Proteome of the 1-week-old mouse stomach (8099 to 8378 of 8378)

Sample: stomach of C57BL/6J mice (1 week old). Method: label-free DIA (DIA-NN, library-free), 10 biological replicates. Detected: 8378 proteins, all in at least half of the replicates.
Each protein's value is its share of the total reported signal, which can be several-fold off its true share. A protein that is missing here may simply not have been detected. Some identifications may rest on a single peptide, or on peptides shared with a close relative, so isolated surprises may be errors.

Dhx40: 1.1 ppm; Scg5: 1.1 ppm; Gdap1l1: 1.1 ppm; Stau2: 1.1 ppm; Atp6v1g2: 1.1 ppm; Adam28: 1.1 ppm; Ophn1: 1.1 ppm; Entpd7: 1.1 ppm; Cyp2w1: 1.1 ppm; Mgrn1: 1.1 ppm; Cnep1r1: 1 ppm; Chd1: 1 ppm; Bap1: 1 ppm; Tnfrsf21: 1 ppm; Dipk1a: 1 ppm; Mcoln1: 1 ppm; Akap7: 1 ppm; Rapgef6: 1 ppm; Trps1: 1 ppm; Fam135a: 1 ppm; Pid1: 1 ppm; R3hcc1l: 1 ppm; Rnf146: 1 ppm; Arl14ep: 1 ppm; Igkv9-120: 1 ppm; Pllp: 1 ppm; Rgcc: 1 ppm; Ulk3: 1 ppm; Chrm2: 1 ppm; Alas1: 1 ppm.
Cnksr1: 0.99 ppm; Cd48: 0.98 ppm; UPF0488 protein C8orf33 homolog (Q3U6N9): 0.98 ppm; Tspan7: 0.98 ppm; Rad54l2: 0.98 ppm; Nek1: 0.98 ppm; Mill2: 0.98 ppm; Foxj3: 0.97 ppm; Abl2: 0.97 ppm; Xpr1: 0.97 ppm; Chd6: 0.97 ppm; Zfp560: 0.97 ppm; Ablim2: 0.97 ppm; Slc38a2: 0.97 ppm; Adamdec1: 0.96 ppm; Pla2g4f: 0.96 ppm; Kif2c: 0.96 ppm; Pfkfb4: 0.95 ppm; Ccnl2: 0.95 ppm; Fam221a: 0.95 ppm; Ntn1: 0.95 ppm; Arsg: 0.95 ppm; Orc1: 0.95 ppm; Slc35f2: 0.94 ppm; Brms1: 0.94 ppm; Gal3st1: 0.94 ppm; Kdm3a: 0.94 ppm; Pinx1: 0.93 ppm; Ebag9: 0.93 ppm; Notch3: 0.93 ppm.
Trak2: 0.92 ppm; Mppe1: 0.92 ppm; Oscp1: 0.92 ppm; Sufu: 0.91 ppm; S100b: 0.91 ppm; Dalrd3: 0.9 ppm; Rhoq: 0.9 ppm; Gorab: 0.89 ppm; Terf1: 0.89 ppm; Nsun5: 0.89 ppm; Mgmt: 0.89 ppm; Tmem129: 0.88 ppm; Slc37a2: 0.88 ppm; Neil3: 0.88 ppm; Hmgxb4: 0.88 ppm; Mphosph8: 0.88 ppm; Dlgap5: 0.87 ppm; Kmt2d: 0.87 ppm; Panx1: 0.86 ppm; Scube2: 0.86 ppm; Zbtb1: 0.86 ppm; Ica1l: 0.86 ppm; Rasgrf1: 0.85 ppm; Oasl2: 0.85 ppm; Polr3e: 0.85 ppm; Inpp4b: 0.84 ppm; Tyk2: 0.84 ppm; Ndst2: 0.84 ppm; Small membrane A-kinase anchor protein (Q9CPS8): 0.84 ppm; Kmt2b: 0.83 ppm.
Wdr19: 0.83 ppm; Kcnk1: 0.83 ppm; Pip: 0.83 ppm; Cadps2: 0.83 ppm; Ankrd50: 0.82 ppm; Nos1ap: 0.82 ppm; Wdr35: 0.82 ppm; Ighv1-18: 0.82 ppm; Cyp2j9: 0.82 ppm; Prol1: 0.82 ppm; Pde3b: 0.81 ppm; Cntnap1: 0.81 ppm; Etnk1: 0.81 ppm; Usb1: 0.8 ppm; Alg12: 0.79 ppm; Megf6: 0.78 ppm; Dcun1d2: 0.78 ppm; Gcfc2: 0.78 ppm; Setd1b: 0.77 ppm; Gm5678: 0.77 ppm; Rbmx2: 0.77 ppm; Gpatch4: 0.76 ppm; Dop1a: 0.76 ppm; Kdm4b: 0.76 ppm; Csnk1g2: 0.76 ppm; Gpn1: 0.76 ppm; Metap1d: 0.76 ppm; Slc15a4: 0.75 ppm; Ano9: 0.75 ppm; Tbrg1: 0.75 ppm.
Igsf9b: 0.75 ppm; Nrxn1: 0.75 ppm; Adcy3: 0.74 ppm; Fbxo9: 0.73 ppm; Mst1r: 0.73 ppm; Med19: 0.73 ppm; Dhps: 0.73 ppm; Lnx2: 0.72 ppm; Zfand3: 0.71 ppm; Pign: 0.7 ppm; Rasl12: 0.7 ppm; Serpini1: 0.7 ppm; Eeig2: 0.7 ppm; Ly6a: 0.7 ppm; Grtp1: 0.69 ppm; Setx: 0.69 ppm; Ighv6-5: 0.69 ppm; Otud5: 0.68 ppm; Cracr2a: 0.68 ppm; Klhl11: 0.68 ppm; Slc36a1: 0.68 ppm; Pcgf2: 0.68 ppm; Sipa1l2: 0.67 ppm; Agtpbp1: 0.67 ppm; Znf771: 0.67 ppm; Tmem198b: 0.66 ppm; Pclaf: 0.66 ppm; Ppm1d: 0.66 ppm; Fanci: 0.66 ppm; Id1: 0.65 ppm.
Nrip2: 0.65 ppm; Crct1: 0.64 ppm; Dgkd: 0.64 ppm; Ptcd1: 0.64 ppm; Mthfsd: 0.64 ppm; Barx1: 0.64 ppm; Lurap1l: 0.63 ppm; Mid1ip1: 0.63 ppm; Mark1: 0.63 ppm; Kifc3: 0.63 ppm; Fam104a: 0.62 ppm; Rbm45: 0.62 ppm; Trim27: 0.61 ppm; Rfxap: 0.61 ppm; Srf: 0.6 ppm; Ppargc1a: 0.59 ppm; Cfp: 0.59 ppm; Mrs2: 0.59 ppm; Iqsec2: 0.59 ppm; Ctf1: 0.59 ppm; L3mbtl3: 0.58 ppm; Rgs19: 0.58 ppm; Vps54: 0.58 ppm; Izumo1: 0.57 ppm; Ablim3: 0.57 ppm; Secisbp2l: 0.57 ppm; Dnase1l1: 0.57 ppm; Nrde2: 0.57 ppm; Vav2: 0.57 ppm; Znf609: 0.57 ppm.
Ninj1: 0.57 ppm; Gdap1: 0.57 ppm; Znf592: 0.56 ppm; Cdc42ep2: 0.56 ppm; Nostrin: 0.55 ppm; Protein C1orf43 homolog (Q8R092): 0.55 ppm; Cry1/Cry2: 0.55 ppm; Ube2e2: 0.55 ppm; Tcf4: 0.55 ppm; Naf1: 0.55 ppm; Tspoap1: 0.55 ppm; Cdkn2b: 0.54 ppm; Uvssa: 0.54 ppm; Clec6a: 0.54 ppm; Alg14: 0.54 ppm; Rnf149: 0.53 ppm; Grhl2: 0.53 ppm; Crnn: 0.53 ppm; Fhip2b: 0.52 ppm; Zrsr2: 0.52 ppm; Sh3bp5l: 0.52 ppm; Kbtbd4: 0.52 ppm; Msl2: 0.52 ppm; Rc3h1: 0.51 ppm; Ddx10: 0.51 ppm; Erich1: 0.51 ppm; Helz: 0.51 ppm; Tifa: 0.51 ppm; R3hdm2: 0.5 ppm; Wnk4: 0.5 ppm.
Mlx: 0.5 ppm; Cyth2: 0.5 ppm; Eeig1: 0.49 ppm; Ltbr: 0.49 ppm; Tbc1d25: 0.49 ppm; Fam118b: 0.49 ppm; Armc5: 0.49 ppm; Gabbr1: 0.48 ppm; N4bp3: 0.48 ppm; Epha5: 0.48 ppm; Jarid2: 0.48 ppm; Tango6: 0.47 ppm; Rangrf: 0.47 ppm; Ttc32: 0.47 ppm; Ttf1: 0.46 ppm; Ighmbp2: 0.46 ppm; Gjb2: 0.46 ppm; Zfp62: 0.46 ppm; Map2k5: 0.46 ppm; Gstcd: 0.45 ppm; Atg2a: 0.45 ppm; Spp2: 0.44 ppm; Ighv1-15: 0.44 ppm; Rlim: 0.44 ppm; Rai1: 0.43 ppm; Supt3: 0.43 ppm; 1700010I14Rik: 0.43 ppm; Clec14a: 0.43 ppm; Patz1: 0.42 ppm; Arhgef37: 0.41 ppm.
Zbtb33: 0.41 ppm; Zfyve9: 0.4 ppm; Clcn6: 0.39 ppm; Ccnd1: 0.39 ppm; Tyw3: 0.39 ppm; Apc2: 0.38 ppm; Slc25a19: 0.38 ppm; Siglec12: 0.37 ppm; Tti2: 0.37 ppm; Ammecr1l: 0.36 ppm; Alkbh7: 0.35 ppm; Wtip: 0.35 ppm; Bend3: 0.35 ppm; Thap12: 0.34 ppm; Znf516: 0.34 ppm; Lhfpl2: 0.34 ppm; Lyst: 0.34 ppm; Tfdp1: 0.33 ppm; Fastkd5: 0.32 ppm; Cd180: 0.32 ppm; Itga11: 0.32 ppm; Ppfia2: 0.31 ppm; Chek2: 0.31 ppm; Oxld1: 0.3 ppm; Lzts2: 0.28 ppm; Sema3e: 0.28 ppm; Adamtsl5: 0.27 ppm; Dlg5: 0.27 ppm; Rnf34: 0.26 ppm; Plek2: 0.26 ppm.
Cntrob: 0.25 ppm; Pfkfb3: 0.25 ppm; Abca7: 0.25 ppm; Kptn: 0.22 ppm; Mettl15: 0.22 ppm; Atp13a2: 0.22 ppm; Smim14: 0.22 ppm; Zfp57: 0.21 ppm; Trdmt1: 0.21 ppm; Rnf168: 0.17 ppm.